fadB – Probable fatty oxidation protein FadB, Mycobacterium tuberculosis [O53872]

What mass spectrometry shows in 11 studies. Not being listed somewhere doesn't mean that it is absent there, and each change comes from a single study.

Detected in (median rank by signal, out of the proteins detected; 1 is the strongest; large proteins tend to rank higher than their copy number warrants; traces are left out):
  cultured cells — #38 of 2100 (10 studies, middle half 28 to 68)

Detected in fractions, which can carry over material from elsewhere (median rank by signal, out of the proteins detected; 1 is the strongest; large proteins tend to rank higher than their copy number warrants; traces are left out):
  cultured cells, culture medium — #91 of 780 (1 study)

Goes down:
  acid stress pH 4.5 vs pH 6.5 — culture filtrate of Mycobacterium tuberculosis clinical isolate S169 cultures — 3.3x (n=3)